# Phenylethylamine

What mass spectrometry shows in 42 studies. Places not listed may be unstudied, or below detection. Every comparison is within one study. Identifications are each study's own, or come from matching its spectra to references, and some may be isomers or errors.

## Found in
- blood serum (Homo sapiens) — 6 studies
- urine (Homo sapiens) — 4 studies
- liver (Mus musculus) — 4 studies
- blood plasma (Homo sapiens) — 3 studies
- kidney (Mus musculus) — 3 studies
- blood plasma (Mus musculus) — 2 studies
- lung (Mus musculus) — 2 studies
- blood serum (Mus musculus) — 2 studies
- cultured cells (Acinetobacter johnsonii) — 1 study
- cultured cells (Acinetobacter radioresistens) — 1 study
- bulb (Allium sativum) — 1 study
- inflorescence (Arabidopsis thaliana) — 1 study
- leaf (Arabidopsis thaliana) — 1 study
- root (Arabidopsis thaliana) — 1 study
- blood serum (Bos indicus) — 1 study
- blood plasma (Bos taurus) — 1 study
- uterine fluid (Bos taurus) — 1 study
- duodenum (Canis lupus familiaris) — 1 study
- ileum (Canis lupus familiaris) — 1 study
- colon (Canis lupus familiaris) — 1 study
- rectum (Canis lupus familiaris) — 1 study
- milk (Capra hircus) — 1 study
- whole body (Drosophila melanogaster) — 1 study
- head (Drosophila melanogaster) — 1 study
- feces (Felis catus) — 1 study
- fruit (Fragaria x ananassa) — 1 study
- MDA-MB-468 cells (Homo sapiens) — 1 study
- liver (Homo sapiens) — 1 study
- feces (Homo sapiens) — 1 study
- leaf (Lactuca sativa) — 1 study
- left lung (Macaca mulatta) — 1 study
- right lung (Macaca mulatta) — 1 study
- trachea (Macaca mulatta) — 1 study
- juvenile (Metacarcinus magister) — 1 study
- blood plasma (Mirounga angustirostris) — 1 study
- quadriceps muscle (Mus musculus) — 1 study
- cecal contents (Mus musculus with Bacteroides thetaiotaomicron with Clostridium sporogenes with Escherichia coli) — 1 study
- cecal contents (Mus musculus with Bacteroides thetaiotaomicron with Clostridium sporogenes with Escherichia coli with Clostridioides difficile) — 1 study
- leaf (Ocimum basilicum) — 1 study
- duodenum (Rattus norvegicus) — 1 study
- ileum (Rattus norvegicus) — 1 study
- cecum (Rattus norvegicus) — 1 study
- lung (Rattus norvegicus) — 1 study
- fruit (Solanum lycopersicum) — 1 study
- feces (microbial community with Canis lupus familiaris) — 1 study

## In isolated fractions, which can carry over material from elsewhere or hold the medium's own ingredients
- cultured cells, culture medium (Acinetobacter johnsonii) — 1 study
- cultured cells, culture medium (Acinetobacter radioresistens) — 1 study
- cultured cells, culture medium (Eggerthella lenta) — 1 study
- cultured cells, culture medium (Escherichia coli) — 1 study

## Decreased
- feces of healthy adult domestic shorthair cats | clindamycin with placebo (days 26-28) vs baseline | 2.3-fold (n=8)
- lungs of adult female C3H/HeN mice | hyperoxia (>95% O2) vs room air, saline-treated | 10-fold (n=3)
- lungs of adult female C57BL/6 mice | hyperoxia (>95% O2) vs room air, saline-treated | 4.7-fold (n=3)

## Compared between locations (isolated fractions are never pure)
- intestinal contents of healthy adult dogs | colon vs ileum | 20-fold higher (n=6)
- intestinal contents of healthy adult dogs | ileum vs duodenum | 2.4-fold lower (n=6)